== At1g74320 (Probable choline kinase 2), Arabidopsis thaliana [Q8L518] ==

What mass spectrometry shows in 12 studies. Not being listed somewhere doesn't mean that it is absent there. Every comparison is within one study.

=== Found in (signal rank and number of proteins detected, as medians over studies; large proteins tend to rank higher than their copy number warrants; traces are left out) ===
  seed; no. 2000 of 7800 (1 study)
  mature pollen; no. 2300 of 3700 (1 study)
  root; no. 3300 of 7600 (3 studies, 2600 to 3400)
  seedling; no. 2800 of 5200 (6 studies, 2300 to 3500)
  whole plant; no. 3800 of 8500 (2 studies, 3700 to 3800)
  shoot; no. 3400 of 6100 (2 studies, 3100 to 3600)

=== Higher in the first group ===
  carbon starvation vs control with carbon — Arabidopsis thaliana Col-0 plants — 2.2x (n=4)
  carbon starvation vs control with carbon, in atg5 knockout — Arabidopsis thaliana plants — 2.7x (n=4)
  carbon starvation vs control with carbon, in atg7 knockout — Arabidopsis thaliana plants — 2.8x (n=4)
  carbon starvation vs control with carbon, in atg8 nine-gene mutant — Arabidopsis thaliana plants — 2.7x (n=4)

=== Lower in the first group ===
  72 h white light vs 0 h (etiolated) — whole seedlings of Arabidopsis thaliana Col-0 grown 3 days in the dark — 2.1x (n=3)
  96 h white light vs 0 h (etiolated) — whole seedlings of Arabidopsis thaliana Col-0 grown 3 days in the dark — 2.5x (n=3)